# Trichococcus patagoniensis grown at 0 °C versus 30 °C: protein changes

Trichococcus patagoniensis is a psychrotolerant fermentative bacterium with an optimum of 30 °C that can still grow at subzero temperatures. At low temperature it produces an exopolysaccharide coat. Cells grown at 0 °C were compared with cells grown at 30 °C to look for proteome features of cold adaptation. At low temperature, RNA tends to form stable secondary structures, and bacteria often rely on DEAD-box helicases and exoribonucleases to keep translation and RNA turnover working.

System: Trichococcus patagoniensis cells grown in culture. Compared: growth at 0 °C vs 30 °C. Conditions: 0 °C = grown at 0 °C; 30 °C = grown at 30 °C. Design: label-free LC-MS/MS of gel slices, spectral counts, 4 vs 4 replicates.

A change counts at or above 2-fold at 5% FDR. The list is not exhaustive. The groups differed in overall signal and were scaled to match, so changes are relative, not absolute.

Of 1090 proteins tested, 53 were higher and 73 lower in “0 °C” than in “30 °C”.

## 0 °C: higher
gene,name,factor,consistent replicates
C8U37_11537,ATP-dependent RNA helicase CshA,19-fold,4/4
rplY,Large ribosomal subunit protein bL25,14-fold,4/4
C8U37_10876,Ferrous iron transport protein B,11-fold,4/4
C8U37_10572,Restriction endonuclease type I HsdR N-terminal domain-containing protein,9.9-fold,4/4
C8U37_10215,Zinc transport system ATP-binding protein,8-fold,4/4
dbpA,ATP-dependent RNA helicase DbpA,7.9-fold,4/4
rpsN,Small ribosomal subunit protein uS14,7.8-fold,4/4
azoR,FMN dependent NADH:quinone oxidoreductase,7.7-fold,4/4
C8U37_1052,Putative phosphoribosyltransferase,7.4-fold,4/4
C8U37_11831,"2,4-dienoyl-CoA reductase-like NADH-dependent reductase (Old Yellow Enzyme family)",6.6-fold,4/4
C8U37_10847,"7, 8-dihydropterin-6-yl-methyl-4-(Beta-D-ribofuranosyl)aminobenzene 5'-phosphate synthase",6.6-fold,4/4
C8U37_10210,G3E family GTPase,6.1-fold,4/4
cshB,DEAD-box ATP-dependent RNA helicase CshB,6-fold,4/4
C8U37_10850,UPF0251 protein C8U37_10850,5.9-fold,4/4
C8U37_10514,2-iminobutanoate/2-iminopropanoate deaminase,5.7-fold,4/4
C8U37_10916,SNF2 family DNA or RNA helicase,5.6-fold,4/4
C8U37_104119,L-cystine uptake protein TcyP,5.3-fold,4/4
C8U37_10421,Glycerol dehydrogenase,5-fold,4/4
C8U37_10848,"NADPH-dependent 2,4-dienoyl-CoA reductase/sulfur reductase-like enzyme",4.9-fold,4/4
C8U37_1082,Alkyl hydroperoxide reductase subunit F,4.6-fold,4/4
C8U37_10422,Flotillin,4.6-fold,4/4
C8U37_10954,Putative N6-adenine-specific DNA methylase,4.4-fold,4/4
rqcH,Rqc2 homolog RqcH,4.1-fold,4/4
ilvA,L-threonine dehydratase,4-fold,4/4
C8U37_11046,Superfamily II DNA/RNA helicase,4-fold,4/4
der,GTPase Der,3.6-fold,4/4
rnr,Ribonuclease R,3.5-fold,4/4
rsmA,Ribosomal RNA small subunit methyltransferase A,3.4-fold,4/4
C8U37_11131,site-specific DNA-methyltransferase (adenine-specific),3.4-fold,4/4
C8U37_10890,Pseudouridine synthase,3.4-fold,4/4
C8U37_10596,3-deoxy-D-arabinoheptulosonate-7-phosphate synthase,3.2-fold,4/4
C8U37_11191,Putative oxidoreductase,3-fold,4/4
sigA,RNA polymerase sigma factor SigA,2.9-fold,4/4
leuA,2-isopropylmalate synthase,2.8-fold,4/4
C8U37_10814,Ribosome biogenesis GTPase A,2.8-fold,4/4
C8U37_12715,Pseudouridine synthase,2.7-fold,4/4
engB,Probable GTP-binding protein EngB,2.6-fold,4/4
rpsS,Small ribosomal subunit protein uS19,2.6-fold,4/4
floA,Flotillin-like protein FloA,2.6-fold,4/4
C8U37_10689,23S rRNA m(5)U-1939 methyltransferase,2.6-fold,4/4
C8U37_1051,Zinc transport system substrate-binding protein,2.5-fold,4/4
ilvC,Ketol-acid reductoisomerase (NADP(+)),2.5-fold,4/4
infB,Translation initiation factor IF-2,2.5-fold,4/4
rplE,Large ribosomal subunit protein uL5,2.4-fold,4/4
obg,GTPase Obg,2.4-fold,4/4
C8U37_105122,"Alpha-1,4 glucan phosphorylase",2.4-fold,4/4
rplO,Large ribosomal subunit protein uL15,2.3-fold,4/4
C8U37_10341,S1 RNA binding domain protein,2.2-fold,4/4
cshA,DEAD-box ATP-dependent RNA helicase CshA,2.1-fold,4/4
C8U37_10199,Uncharacterized protein,2.1-fold,4/4
aroC,Chorismate synthase,2-fold,4/4
ldh,L-lactate dehydrogenase,2-fold,4/4
rpsH,Small ribosomal subunit protein uS8,2-fold,4/4

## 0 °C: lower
gene name,protein name,factor,consistent replicates
purC,Phosphoribosylaminoimidazole-succinocarboxamide synthase,24-fold,4/4
C8U37_110110,Lactaldehyde reductase,15-fold,4/4
purQ,Phosphoribosylformylglycinamidine synthase subunit PurQ,11-fold,4/4
C8U37_10838,Oligopeptide transport system ATP-binding protein,11-fold,4/4
C8U37_11316,Putative spermidine/putrescine transport system ATP-binding protein,10-fold,4/4
groES,Co-chaperonin GroES,10-fold,4/4
secY,Protein translocase subunit SecY,9-fold,4/4
C8U37_11660,Beta-galactosidase,8.9-fold,4/4
C8U37_11827,Uncharacterized protein (AIM24 family),8.5-fold,4/4
purD,Phosphoribosylamine--glycine ligase,8.4-fold,4/4
C8U37_10241,Glycosyltransferase involved in cell wall biosynthesis,7.5-fold,4/4
panC,Pantothenate synthetase,7.5-fold,4/4
C8U37_109122,dITP/XTP pyrophosphatase,7.5-fold,4/4
C8U37_11459,Amino acid ABC transporter substrate-binding protein (PAAT family),6.3-fold,4/4
C8U37_104116,AGCS family alanine or glycine:cation symporter,6.2-fold,4/4
C8U37_110108,PTS system IIC component (Gat family),6.2-fold,4/4
purH,Bifunctional purine biosynthesis protein PurH,6.1-fold,4/4
purK,N5-carboxyaminoimidazole ribonucleotide synthase,6.1-fold,4/4
C8U37_110109,L-rhamnulose 1-phosphate aldolase,6.1-fold,4/4
C8U37_102137,Glycosyl transferase family 2,5.8-fold,4/4
murF,UDP-N-acetylmuramoyl-tripeptide--D-alanyl-D-alanine ligase,5.6-fold,4/4
C8U37_12821,LysR family transcriptional regulator,5.4-fold,4/4
purE,N5-carboxyaminoimidazole ribonucleotide mutase,5.4-fold,4/4
prmA,Ribosomal protein L11 methyltransferase,5.3-fold,4/4
C8U37_10364,Peptidoglycan hydrolase CwlO-like protein,5.3-fold,4/4
C8U37_102138,Glycosyl transferase family 2,5.2-fold,4/4
accD,Acetyl-coenzyme A carboxylase carboxyl transferase subunit beta,5.1-fold,4/4
C8U37_101174,Formate/nitrite transporter FocA (FNT family),5-fold,4/4
C8U37_10238,Glycosyltransferase involved in cell wall biosynthesis,5-fold,4/4
C8U37_12421,Methionine synthase,4.8-fold,4/4
purM,Phosphoribosylformylglycinamidine cyclo-ligase,4.5-fold,4/4
hslU,ATP-dependent protease ATPase subunit HslU,4.5-fold,4/4
C8U37_10845,Putative patatin/cPLA2 family phospholipase,4.4-fold,4/4
C8U37_11317,Putative spermidine/putrescine transport system substrate-binding protein,3.9-fold,4/4
fumC,Fumarate hydratase class II,3.8-fold,4/4
C8U37_10244,UDP-galactopyranose mutase,3.6-fold,4/4
purA,Adenylosuccinate synthetase,3.6-fold,4/4
C8U37_10540,Glutamate synthase (NADH) small subunit,3.4-fold,4/4
C8U37_10236,N-acetylglucosaminyldiphosphoundecaprenol N-acetyl-beta-D-mannosaminyltransferase,3.2-fold,4/4
C8U37_10194,3-hydroxyisobutyrate dehydrogenase,3.2-fold,4/4
purN,Phosphoribosylglycinamide formyltransferase,3.2-fold,4/4
C8U37_101160,Amino acid ABC transporter ATP-binding protein (PAAT family),3.1-fold,4/4
C8U37_10190,ATP-dependent Clp protease ATP-binding subunit ClpE,3.1-fold,4/4
C8U37_10782,Aminotransferase,3-fold,4/4
C8U37_11830,Pseudouridine synthase,3-fold,4/4
purF,Amidophosphoribosyltransferase,3-fold,4/4
C8U37_12813,Carbon starvation protein CstA,2.9-fold,4/4
purL,Phosphoribosylformylglycinamidine synthase subunit PurL,2.9-fold,4/4
C8U37_10243,Glycosyl transferase family 1,2.8-fold,4/4
ddl,D-alanine--D-alanine ligase,2.8-fold,4/4
C8U37_106129,asparagine synthase (glutamine-hydrolyzing),2.8-fold,4/4
murE,UDP-N-acetylmuramyl-tripeptide synthetase,2.8-fold,4/4
C8U37_10836,Oligopeptide transport system permease protein,2.7-fold,4/4
C8U37_11095,PepS aminopeptidase,2.7-fold,4/4
C8U37_109141,Succinyl-diaminopimelate desuccinylase,2.7-fold,4/4
C8U37_1309,Radical SAM core domain-containing protein,2.7-fold,4/4
C8U37_106132,Thioredoxin reductase,2.6-fold,4/4
C8U37_10235,UDP-glucose 6-dehydrogenase,2.5-fold,4/4
C8U37_10539,Glutamate synthase (NADH) large subunit,2.3-fold,4/4
tyrS,Tyrosine--tRNA ligase,2.2-fold,4/4
fhs,Formate--tetrahydrofolate ligase,2.2-fold,4/4
C8U37_10976,Malonyl CoA-acyl carrier protein transacylase,2.2-fold,4/4
C8U37_12628,DhaL domain-containing protein,2.2-fold,4/4
guaC,GMP reductase,2.2-fold,4/4
C8U37_11926,Threonine synthase,2.1-fold,4/4
C8U37_101223,Aconitate hydratase,2.1-fold,4/4
C8U37_11446,DNA helicase-2/ATP-dependent DNA helicase PcrA,2-fold,4/4
C8U37_10971,Biotin carboxylase,2-fold,4/4
C8U37_1126,Iron-regulated ABC transporter ATPase subunit SufC,2-fold,4/4

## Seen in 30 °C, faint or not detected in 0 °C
gene name,protein name,replicates detected
C8U37_101158,Amino acid ABC transporter substrate-binding protein (PAAT family),4/4
C8U37_11723,Aminotransferase,4/4
prfB,Peptide chain release factor 2,4/4
C8U37_11718,Lipoprotein,4/4

Several DEAD-box RNA helicases (CshA, CshB, DbpA) and ribonuclease R are higher at 0 °C, a classic bacterial response to cold that remodels structured RNA. Many enzymes of de novo purine synthesis are lower in the cold, including PurC, PurQ, PurD, PurK, PurE, PurH and PurA. Cells at 0 °C grow much more slowly than at 30 °C, so some differences may reflect growth rate rather than temperature itself.